**Phosphosite changes after 10 min BDNF stimulation of TrkB-expressing human SH-SY5Y neuroblastoma cells**

Human SH-SY5Y neuroblastoma cells were engineered to stably express TrkB (NTRK2), the receptor tyrosine kinase for brain-derived neurotrophic factor (BDNF). Cells were stimulated with BDNF for 10 minutes and compared with unstimulated cells. Phosphopeptides were enriched on titanium dioxide and quantified label-free.

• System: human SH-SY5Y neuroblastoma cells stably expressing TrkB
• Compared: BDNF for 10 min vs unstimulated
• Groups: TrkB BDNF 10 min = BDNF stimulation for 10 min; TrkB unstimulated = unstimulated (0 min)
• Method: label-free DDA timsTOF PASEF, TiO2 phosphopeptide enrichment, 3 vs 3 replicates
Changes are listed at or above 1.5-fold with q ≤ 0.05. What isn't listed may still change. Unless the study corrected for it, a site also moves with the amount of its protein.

Of 1992 phosphorylation sites tested, 10 were higher and none lower in “TrkB BDNF 10 min” than in “TrkB unstimulated”.

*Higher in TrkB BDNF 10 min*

| gene | residue | accession | protein name | factor | replicates agreeing |
| --- | --- | --- | --- | --- | --- |
| TPR | S2155 | P12270 | Nucleoprotein TPR | 12x | 3/3 |
| GAB2 | S543 | Q9UQC2 | GRB2-associated-binding protein 2 | 4.8x | 3/3 |
| PALLD | S893 | Q8WX93 | Palladin | 4.1x | 3/3 |
| PPP1R12A | S507 | O14974 | Protein phosphatase 1 regulatory subunit 12A | 3.9x | 3/3 |
| GATA3 | S115 | P23771 | Trans-acting T-cell-specific transcription factor GATA-3 | 3.9x | 3/3 |
| MORC2 | S739 and/or S743 | Q9Y6X9 | ATPase MORC2 | 3.6x | 3/3 |
| DIDO1 | S1456 | Q9BTC0 | Death-inducer obliterator 1 | 2.6x | 3/3 |
| NCBP1 | S22 | Q09161 | Nuclear cap-binding protein subunit 1 | 2.5x | 3/3 |
| C2orf49 | S193 | Q9BVC5 | Ashwin | 2.4x | 3/3 |
| URI1 | S372 | O94763 | Unconventional prefoldin RPB5 interactor 1 | 2.2x | 3/3 |

The largest increase is S2155 on TPR, a nuclear pore basket protein known to be an ERK substrate. GAB2 S543, PPP1R12A S507 and PALLD S893 follow. All sites that passed the test are increases, as expected for an early kinase response.